Protein content of adult mouse kidney cryosections (total input lysate) (rows 1–360 of 5760)

Kidneys from adult male C57BL/6J mice were flash-frozen, cryosectioned at 30 µm, UV-irradiated at 254 nm and lysed under denaturing conditions. This is the input lysate taken before poly(A) RNA interactome capture, so it represents the total kidney proteome. Each sample combined material from two mice, and proteins were quantified by TMT10 labelling.

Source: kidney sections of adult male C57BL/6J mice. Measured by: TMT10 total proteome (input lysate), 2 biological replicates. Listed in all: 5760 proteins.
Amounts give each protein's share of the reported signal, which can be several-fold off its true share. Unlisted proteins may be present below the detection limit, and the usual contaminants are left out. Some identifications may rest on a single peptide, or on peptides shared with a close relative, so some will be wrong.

rank	gene_name	protein	share (ppm)
1	Lrp2	Low-density lipoprotein receptor-related protein 2	7600
2	Atp5a1	ATP synthase subunit alpha	7300
3	Atp1a1	Sodium/potassium-transporting ATPase subunit alpha-1	5800
4	Ehhadh	Peroxisomal bifunctional enzyme	5300
5	Myh9	Myosin-9	5200
6	Slc27a2	Long-chain fatty acid transport protein 2	5100
7	Idh2	Isocitrate dehydrogenase [NADP], mitochondrial	5000
8	Aco2	Aconitate hydratase, mitochondrial	4400
9	Hspg2	Basement membrane-specific heparan sulfate proteoglycan core protein	4400
10	Acsm2	Acyl-coenzyme A synthetase ACSM2, mitochondrial	4200
11	H2bc14	Histone H2B	3900
12	Sptan1	Spectrin alpha chain, non-erythrocytic 1	3900
13	Alb	Albumin	3800
14	Pcx	Pyruvate carboxylase	3500
15	Atp5f1b	ATP synthase F(1) complex catalytic subunit beta, mitochondrial	3500
16	Vil1	Villin-1	3400
17	Dync1h1	Cytoplasmic dynein 1 heavy chain 1	3400
18	Crot	Peroxisomal carnitine O-octanoyltransferase	3300
19	Hspd1	60 kDa heat shock protein, mitochondrial	3300
20	Mdh1	Malate dehydrogenase, cytoplasmic	3200
21	Ass1	Argininosuccinate synthase	3100
22	Cat	Catalase	3000
23	Sptbn1	Spectrin beta chain, non-erythrocytic 1	2900
24	Col6a3	Protein Col6a3	2800
25	Ndufs1	NADH-ubiquinone oxidoreductase 75 kDa subunit, mitochondrial	2700
26	Hspa9	Stress-70 protein, mitochondrial	2700
27	Ogdh	2-oxoglutarate dehydrogenase complex component E1	2700
28	Hadha	Trifunctional enzyme subunit alpha, mitochondrial	2700
29	Aldh6a1	Methylmalonate-semialdehyde/malonate-semialdehyde dehydrogenase [acylating], mitochondrial	2500
30	Flnb	Filamin-B	2500
31	Pdzk1	Na(+)/H(+) exchange regulatory cofactor NHE-RF3	2500
32	Flna	Filamin, alpha	2500
33	Acy3	N-acyl-aromatic-L-amino acid amidohydrolase (carboxylate-forming)	2400
34	Etfa	Electron transfer flavoprotein subunit alpha, mitochondrial	2400
35	Fh	Fumarate hydratase, mitochondrial	2400
36	Tln1	Talin-1	2400
37	Ggt1	Gamma-glutamyltranspeptidase 1	2400
38	Rrbp1	Ribosome-binding protein 1	2300
39	Acox1	Peroxisomal acyl-coenzyme A oxidase 1	2300
40	Hspa8	Heat shock cognate 71 kDa protein	2300
41	Ldhb	L-lactate dehydrogenase B chain	2200
42	Akr1a1	Alcohol dehydrogenase	2200
43	Aldh4a1	Delta-1-pyrroline-5-carboxylate dehydrogenase, mitochondrial	2100
44	Sdha	Succinate dehydrogenase [ubiquinone] flavoprotein subunit, mitochondrial	2100
45	Pcca	Propionyl-CoA carboxylase alpha chain, mitochondrial	2100
46	Cubn	Cubilin	2000
47	Acat1	Acetyl-CoA acetyltransferase, mitochondrial	2000
48	Mdh2	Malate dehydrogenase, mitochondrial	2000
49	Vwa8	von Willebrand factor A domain-containing protein 8	2000
50	Suclg2	Succinate--CoA ligase [GDP-forming] subunit beta, mitochondrial	2000
51	Cryz	Quinone oxidoreductase	2000
52	Anpep	Aminopeptidase N	2000
53	Mep1a	Metalloendopeptidase	2000
54	Atp5c1	ATP synthase subunit gamma	2000
55	Acadl	Long-chain-specific acyl-CoA dehydrogenase, mitochondrial	1900
56	Oxct1	Succinyl-CoA:3-ketoacid coenzyme A transferase 1, mitochondrial	1900
57	Dbt	Lipoamide acyltransferase component of branched-chain alpha-keto acid dehydrogenase complex, mitochondrial	1900
58	Acadm	Medium-chain specific acyl-CoA dehydrogenase, mitochondrial	1900
59	Myo6	Unconventional myosin-VI	1900
60	Hsd17b4	Peroxisomal multifunctional enzyme type 2	1800
61	C3	Complement C3	1800
62	Myh11	Myosin-11	1800
63	Got2	Aspartate aminotransferase, mitochondrial	1800
64	Sucla2	Succinate--CoA ligase [ADP-forming] subunit beta, mitochondrial	1800
65	Slc22a6	Solute carrier family 22 member 6	1800
66	Immt	MICOS complex subunit MIC60	1800
67	Plec	Plectin	1700
68	Acsm3	Acyl-coenzyme A synthetase ACSM3, mitochondrial	1700
69	Abcd3	ATP-binding cassette sub-family D member 3	1700
70	Aldob	Fructose-bisphosphate aldolase	1700
71	Acads	Short-chain specific acyl-CoA dehydrogenase, mitochondrial	1700
72	Chdh	Choline dehydrogenase, mitochondrial	1700
73	Hnrnpu	Heterogeneous nuclear ribonucleoprotein U	1600
74	Lamb1	Laminin subunit beta-1	1600
75	Aldh1l1	Cytosolic 10-formyltetrahydrofolate dehydrogenase	1600
76	Hspa5	Endoplasmic reticulum chaperone BiP	1600
77	Acox3	Peroxisomal acyl-coenzyme A oxidase 3	1600
78	Hadh	Hydroxyacyl-coenzyme A dehydrogenase, mitochondrial	1600
79	Vcl	Vinculin	1600
80	Cndp2	Cytosolic non-specific dipeptidase	1600
81	Lap3	Cytosol aminopeptidase	1600
82	Acaa2	3-ketoacyl-CoA thiolase, mitochondrial	1600
83	Pgk1	Phosphoglycerate kinase 1	1600
84	Uqcrc2	Cytochrome b-c1 complex subunit 2, mitochondrial	1600
85	Cltc	Clathrin heavy chain	1600
86	Aass	Alpha-aminoadipic semialdehyde synthase, mitochondrial	1500
87	Atp6v1a	V-type proton ATPase catalytic subunit A	1500
88	Hsp90b1	Endoplasmin	1500
89	Slc3a1	Amino acid transporter heavy chain SLC3A1	1500
90	Acadvl	Very long-chain specific acyl-CoA dehydrogenase, mitochondrial	1500
91	Ldhd	Probable D-lactate dehydrogenase, mitochondrial	1500
92	Eef2	Elongation factor 2	1500
93	Myh10	Myosin-10	1500
94	Mylk	Myosin light chain kinase, smooth muscle	1400
95	Sord	Sorbitol dehydrogenase	1400
96	Actn4	Alpha-actinin-4	1400
97	Tkt	Transketolase	1400
98	Fbp1	Fructose-1,6-bisphosphatase 1	1400
99	P4hb	Protein disulfide-isomerase	1400
100	Ces1f	Carboxylesterase 1F	1400
101	Pzp	Pregnancy zone protein	1400
102	Mep1b	Meprin A subunit beta	1400
103	Canx	Calnexin	1400
104	Slc25a3	MCG10343, isoform CRA_b	1400
105	Dld	Dihydrolipoyl dehydrogenase, mitochondrial	1400
106	Ahnak	Protein Ahnak	1400
107	Eno1	Alpha-enolase	1400
108	Acss1	Acetyl-coenzyme A synthetase	1400
109	Anxa5	Annexin A5	1400
110	Msn	Moesin	1400
111	Idh1	Isocitrate dehydrogenase [NADP] cytoplasmic	1300
112	Aco1	Cytoplasmic aconitate hydratase	1300
113	Enpep	Glutamyl aminopeptidase	1300
114	Etfdh	Electron transfer flavoprotein-ubiquinone oxidoreductase, mitochondrial	1300
115	Lrba	Lipopolysaccharide-responsive and beige-like anchor protein	1300
116	Lrpprc	Leucine-rich PPR motif-containing protein, mitochondrial	1300
117	H1-0	Histone H1.0	1300
118	Crat	Carnitine O-acetyltransferase	1300
119	Aifm1	Apoptosis-inducing factor 1, mitochondrial	1300
120	Keg1	Glycine N-acyltransferase-like protein Keg1	1300
121	A0A140T8V1	Protein Fabp3-ps1	1200
122	Acsl1	Long-chain-fatty-acid--CoA ligase 1	1200
123	Ivd	Isovaleryl-CoA dehydrogenase, mitochondrial	1200
124	Khk	Ketohexokinase	1200
125	Pkm	Pyruvate kinase PKM	1200
126	Idh3a	Isocitrate dehydrogenase [NAD] subunit alpha, mitochondrial	1200
127	Sardh	Sarcosine dehydrogenase	1200
128	Etfb	Electron transfer flavoprotein subunit beta	1200
129	Uqcrc1	Cytochrome b-c1 complex subunit 1, mitochondrial	1200
130	Macf1	Microtubule-actin cross-linking factor 1	1200
131	Ckm	Creatine kinase M-type	1200
132	Amacr	Alpha-methylacyl-CoA racemase	1200
133	Echs1	Enoyl-CoA hydratase, mitochondrial	1200
134	Hsp90ab1	Heat shock protein HSP 90-beta	1200
135	Gk	Glycerol kinase	1200
136	Ahcy	Adenosylhomocysteinase	1200
137	D3YVN7	Elongation factor Tu	1200
138	Mccc1	Methylcrotonoyl-CoA carboxylase subunit alpha, mitochondrial	1200
139	Lama5	Laminin subunit alpha-5	1200
140	Cpt2	Carnitine O-palmitoyltransferase 2, mitochondrial	1100
141	Pdia4	Protein disulfide-isomerase A4	1100
142	Atp11a	Phospholipid-transporting ATPase	1100
143	Hbbt1	Beta-globin	1100
144	Hk1	Hexokinase 1, isoform CRA_f	1100
145	Glud1	Glutamate dehydrogenase 1, mitochondrial	1100
146	Slc4a4	Anion exchange protein	1100
147	Slc25a5	ADP/ATP translocase 2	1100
148	Cryl1	Crystallin, lamda 1, isoform CRA_a	1100
149	Mthfd1	C-1-tetrahydrofolate synthase, cytoplasmic	1100
150	Myo1c	Unconventional myosin-Ic	1100
151	Ezr	Ezrin	1100
152	Eif3c	Eukaryotic translation initiation factor 3 subunit C	1100
153	Hadhb	Trifunctional enzyme subunit beta, mitochondrial	1100
154	Eef1a1	Elongation factor 1-alpha 1	1100
155	Aldh9a1	4-trimethylaminobutyraldehyde dehydrogenase	1100
156	Ncl	Nucleolin	1100
157	Thnsl2	Threonine synthase-like 2	1100
158	Pdha1	Pyruvate dehydrogenase E1 component subunit alpha, somatic form, mitochondrial	1100
159	Apoa1	Apolipoprotein A-I	1100
160	Eprs1	Bifunctional glutamate/proline--tRNA ligase	1000
161	Gapdh	Glyceraldehyde-3-phosphate dehydrogenase	1000
162	Tpm1	Tropomyosin alpha-1 chain	1000
163	Ndufv1	NADH dehydrogenase [ubiquinone] flavoprotein 1, mitochondrial	1000
164	Eif3a	Eukaryotic translation initiation factor 3 subunit A	1000
165	Pipox	Peroxisomal sarcosine oxidase	1000
166	Eea1	Early endosome antigen 1	1000
167	Akr1c21	Aldo-keto reductase family 1 member C21	1000
168	Vdac1	Non-selective voltage-gated ion channel VDAC1	1000
169	Acly	ATP-citrate synthase	990
170	Fn1	Fibronectin	980
171	Rpl3	Large ribosomal subunit protein uL3	970
172	Ank3	Ankyrin-3	960
173	Prdx1	Peroxiredoxin-1	960
174	Rpn1	Dolichyl-diphosphooligosaccharide--protein glycosyltransferase subunit 1	960
175	Atp5f1	ATP synthase F(0) complex subunit B1, mitochondrial	950
176	Oplah	5-oxoprolinase	950
177	Cttn	Src substrate cortactin	950
178	Ndufa9	NADH dehydrogenase [ubiquinone] 1 alpha subcomplex subunit 9, mitochondrial	950
179	Hsp90aa1	Heat shock protein HSP 90-alpha	940
180	Vdac2	Voltage-dependent anion-selective channel protein 2	940
181	Dlst	Dihydrolipoyllysine-residue succinyltransferase component of 2-oxoglutarate dehydrogenase complex, mitochondrial	940
182	Ppia	Peptidyl-prolyl cis-trans isomerase A	940
183	Gpd1	Glycerol-3-phosphate dehydrogenase	940
184	Scin	Scinderin	920
185	Hpx	Hemopexin	920
186	Cald1	Protein Cald1	910
187	Gsn	Gelsolin	910
188	Myh6	MCG133649, isoform CRA_a	910
189	Bdh1	D-beta-hydroxybutyrate dehydrogenase, mitochondrial	900
190	Me1	NADP-dependent malic enzyme	900
191	Col6a1	Collagen alpha-1(VI) chain	900
192	Acad11	Acyl-CoA dehydrogenase family member 11	900
193	Decr1	2,4-dienoyl-CoA reductase, mitochondrial	900
194	Hnrnpa2b1	Heterogeneous nuclear ribonucleoproteins A2/B1	890
195	Glyat	Glycine N-acyltransferase	890
196	Suclg1	Succinate--CoA ligase [ADP/GDP-forming] subunit alpha, mitochondrial	890
197	Dpep1	Dipeptidase 1	890
198	Cpt1a	Carnitine O-palmitoyltransferase 1, liver isoform	890
199	Dlat	Dihydrolipoyllysine-residue acetyltransferase component of pyruvate dehydrogenase complex, mitochondrial	890
200	Vcp	Transitional endoplasmic reticulum ATPase	880
201	Acad9	Complex I assembly factor ACAD9, mitochondrial	880
202	Clybl	Citramalyl-CoA lyase, mitochondrial	880
203	Rab1a	Protein Rab1a	870
204	Sod2	Superoxide dismutase [Mn], mitochondrial	870
205	Copa	Coatomer subunit alpha	870
206	Tpm3	Tropomyosin alpha-3 chain	870
207	Cct8	T-complex protein 1 subunit theta	860
208	Tpi1	Triosephosphate isomerase	860
209	Snrnp200	U5 small nuclear ribonucleoprotein 200 kDa helicase	850
210	Pccb	Propionyl-CoA carboxylase beta chain, mitochondrial	850
211	Apeh	Acylamino-acid-releasing enzyme	850
212	Atp2a2	Calcium-transporting ATPase	850
213	Dhrs4	Dehydrogenase/reductase SDR family member 4	840
214	Slc25a4	ADP/ATP translocase 1	840
215	Arhgdia	Rho GDP-dissociation inhibitor 1	840
216	Hspa4	Heat shock 70 kDa protein 4	840
217	Dhx9	ATP-dependent RNA helicase A	840
218	Hibch	3-hydroxyisobutyryl-CoA hydrolase, mitochondrial	840
219	Cox4i1	Cytochrome c oxidase subunit 4 isoform 1, mitochondrial	840
220	Lmnb1	Lamin-B1	840
221	Mme	Neprilysin	830
222	Tln2	Talin-2	830
223	Srsf1	Serine/arginine-rich-splicing factor 1	830
224	Lamc1	Laminin subunit gamma-1	830
225	Aldh7a1	Alpha-aminoadipic semialdehyde dehydrogenase	820
226	Mb	Myoglobin	820
227	Serpina3k	Serine (or cysteine) peptidase inhibitor, clade A, member 3K	820
228	Rdx	Radixin	820
229	Vim	Vimentin	810
230	Gclc	Glutamate--cysteine ligase catalytic subunit	810
231	Myl3	Myosin light chain 3	810
232	Idh3b	Isocitrate dehydrogenase	810
233	Fmo1	Flavin-containing monooxygenase 1	810
234	Trap1	Heat shock protein 75 kDa, mitochondrial	810
235	Calr	Calreticulin	800
236	Acot12	Acyl-CoA thioesterase 12	800
237	Nherf1	Na(+)/H(+) exchange regulatory cofactor NHE-RF1	800
238	Atp6v0a4	V-type proton ATPase 116 kDa subunit a 4	800
239	Ranbp2	E3 SUMO-protein ligase RanBP2	800
240	Col6a2	Collagen alpha-2(VI) chain	790
241	Asl	Argininosuccinate lyase	790
242	Mccc2	Methylcrotonoyl-CoA carboxylase beta chain, mitochondrial	790
243	Sdhb	Succinate dehydrogenase [ubiquinone] iron-sulfur subunit, mitochondrial	780
244	Cd36	Platelet glycoprotein 4	780
245	Xylb	Xylulose kinase	780
246	C1qbp	Complement component 1 Q subcomponent-binding protein, mitochondrial	770
247	Aadat	Kynurenine/alpha-aminoadipate aminotransferase, mitochondrial	770
248	Ap3b1	AP-3 complex subunit beta-1	770
249	Ppa2	Inorganic pyrophosphatase 2, mitochondrial	770
250	Pdhb	Pyruvate dehydrogenase E1 component subunit beta, mitochondrial	770
251	Aldh2	Aldehyde dehydrogenase, mitochondrial	770
252	Anxa6	Annexin	770
253	Ppib	Peptidyl-prolyl cis-trans isomerase B	770
254	Mlec	Malectin	770
255	Pgm1	Phosphoglucomutase-1	760
256	Fga	Fibrinogen alpha chain	750
257	Tinag	Protein Tinag	750
258	Cct5	T-complex protein 1 subunit epsilon	750
259	Hao2	2-Hydroxyacid oxidase 2	750
260	Hnrnpm	Heterogeneous nuclear ribonucleoprotein M	750
261	Ech1	Delta(3,5)-Delta(2,4)-dienoyl-CoA isomerase, mitochondrial	750
262	Uba1	Ubiquitin-activating enzyme E1, Chr X	750
263	Ndufs3	NADH dehydrogenase [ubiquinone] iron-sulfur protein 3, mitochondrial	750
264	Prpf8	Pre-mRNA-processing-splicing factor 8	750
265	Alpl	Alkaline phosphatase, tissue-nonspecific isozyme	740
266	Mmut	Methylmalonyl-CoA mutase, mitochondrial	740
267	Rpl8	Large ribosomal subunit protein uL2	740
268	Samm50	Sorting and assembly machinery component 50 homolog	740
269	Rpl5	Large ribosomal subunit protein uL18	740
270	Ckmt2	Creatine kinase S-type, mitochondrial	740
271	Rps2	Small ribosomal subunit protein uS5	740
272	Haao	3-hydroxyanthranilate 3,4-dioxygenase	740
273	Myo7b	Unconventional myosin-VIIb	740
274	Tcof1	Treacle protein	740
275	Umod	Uromodulin	740
276	Iars2	Isoleucine--tRNA ligase, mitochondrial	730
277	Cyp4b1	Cytochrome P450 4B1	730
278	Cs	Citrate synthase, mitochondrial	730
279	Ubr4	E3 ubiquitin-protein ligase UBR4	730
280	Hykk	Hydroxylysine kinase	720
281	Bpnt1	3'(2'),5'-bisphosphate nucleotidase 1	720
282	Got1	Aspartate aminotransferase, cytoplasmic	720
283	Hba-a1	Alpha globin 1	720
284	Pter	N-acetyltaurine hydrolase	720
285	Pacsin2	Protein kinase C and casein kinase substrate in neurons 2, isoform CRA_a	710
286	Por	NADPH--cytochrome P450 reductase	710
287	Hdlbp	High density lipoprotein (HDL) binding protein, isoform CRA_d	710
288	Abcc2	ATP-binding cassette sub-family C member 2	710
289	Clint1	Clathrin interactor 1	700
290	Acox2	Peroxisomal acyl-coenzyme A oxidase 2	700
291	Ugt3a2	UDP-glucuronosyltransferase 3A2	700
292	Cobll1	Cordon-bleu protein-like 1	700
293	Ddb1	DNA damage-binding protein 1	700
294	Slc25a13	Electrogenic aspartate/glutamate antiporter SLC25A13, mitochondrial	700
295	Pdia3	Protein disulfide-isomerase A3	700
296	Arcn1	Coatomer subunit delta	690
297	Tpr	Nucleoprotein TPR	690
298	Slc22a12	Solute carrier family 22 (Organic anion/cation transporter), member 12, isoform CRA_b	690
299	Slc5a10	Sodium/glucose cotransporter 5	690
300	Lactb2	Endoribonuclease LACTB2	690
301	Lamb2	Laminin subunit beta-2	690
302	Cct2	T-complex protein 1 subunit beta	690
303	H1-5	Histone H1.5	680
304	G3X9L6		680
305	Myo18a	Myo18a protein	680
306	Prdx3	Thioredoxin-dependent peroxide reductase, mitochondrial	680
307	Ldha	L-lactate dehydrogenase	680
308	Hnrnpl	Heterogeneous nuclear ribonucleoprotein L	670
309	Pecr	Peroxisomal trans-2-enoyl-CoA reductase	670
310	Snrnp70	U1 small nuclear ribonucleoprotein 70 kDa	670
311	Ctnna1	Catenin alpha-1	670
312	Smc1a	Structural maintenance of chromosomes protein 1A	670
313	Ugp2	UTP--glucose-1-phosphate uridylyltransferase	660
314	Dst	Dystonin	660
315	Lmna	Prelamin-A/C	660
316	Tkfc	Triokinase/FMN cyclase	660
317	Cp	Ceruloplasmin	650
318	Wdr1	WD repeat-containing protein 1	650
319	Rpl4	60S ribosomal protein L4	650
320	Bcat2	Branched-chain-amino-acid aminotransferase, mitochondrial	650
321	Ndufa10	NADH dehydrogenase [ubiquinone] 1 alpha subcomplex subunit 10, mitochondrial	650
322	Col18a1	Collagen alpha-1(XVIII) chain	650
323	Itpr1	Inositol 1,4,5-trisphosphate-gated calcium channel ITPR1	650
324	Adhfe1	Hydroxyacid-oxoacid transhydrogenase, mitochondrial	650
325	Cct4	T-complex protein 1 subunit delta	650
326	Snd1	Staphylococcal nuclease domain-containing protein 1	650
327	Anxa2	Annexin A2	640
328	Cdh1	Cadherin 1, isoform CRA_b	640
329	Atp1b1	Sodium/potassium-transporting ATPase subunit beta-1	640
330	Mybpc3	Myosin-binding protein C, cardiac-type	640
331	Opa1	Dynamin-like GTPase OPA1, mitochondrial	640
332	Hnrnpc	Heterogeneous nuclear ribonucleoproteins C1/C2	640
333	Copb1	Coatomer subunit beta	640
334	Iqgap1	Ras GTPase-activating-like protein IQGAP1	640
335	Kif5b	Kinesin-1 heavy chain	630
336	Hnrnpa3	Heterogeneous nuclear ribonucleoprotein A3	630
337	Fabp4	Fatty acid-binding protein, adipocyte	630
338	Ndufs2	NADH dehydrogenase [ubiquinone] iron-sulfur protein 2, mitochondrial	630
339	Ywhae	14-3-3 protein epsilon	630
340	Ddx46	Probable ATP-dependent RNA helicase DDX46	630
341	Pgd	6-phosphogluconate dehydrogenase, decarboxylating	630
342	Fundc2	FUN14 domain-containing protein 2	620
343	Fermt2	Fermitin family homolog 2	620
344	Ca2	Carbonic anhydrase 2	620
345	Ssb	Lupus La protein homolog	620
346	Atp5po	ATP synthase peripheral stalk subunit OSCP, mitochondrial	620
347	Gfm1	Elongation factor G, mitochondrial	620
348	Dnajc13	Protein Dnajc13	620
349	Agps	Alkyldihydroxyacetonephosphate synthase, peroxisomal	610
350	Sfxn1	Sideroflexin-1	610
351	Gpi	Glucose-6-phosphate isomerase	610
352	Arpc2	Actin-related protein 2/3 complex subunit 2	610
353	Dars1	Aspartate--tRNA ligase, cytoplasmic	610
354	H1-2	Histone H1.2	610
355	Idh3g	Isocitrate dehydrogenase [NAD] subunit gamma 1, mitochondrial	610
356	Slc12a1	Solute carrier family 12 member 1	610
357	Aldh8a1	2-aminomuconic semialdehyde dehydrogenase	600
358	Ephx2	Bifunctional epoxide hydrolase 2	600
359	Mtarc2	Mitochondrial amidoxime reducing component 2	600
360	Gpd2	Glycerol-3-phosphate dehydrogenase, mitochondrial	600

Proximal tubule proteins lead the list, including the endocytic receptors megalin (Lrp2) and cubilin (Cubn), Slc27a2, Acsm2, Pdzk1, villin and Ggt1. Peroxisomal lipid-oxidation enzymes (Ehhadh, Acox1, Crot, catalase) and mitochondrial enzymes are abundant. Albumin is also present, coming from blood and from filtered protein taken up by the tubules.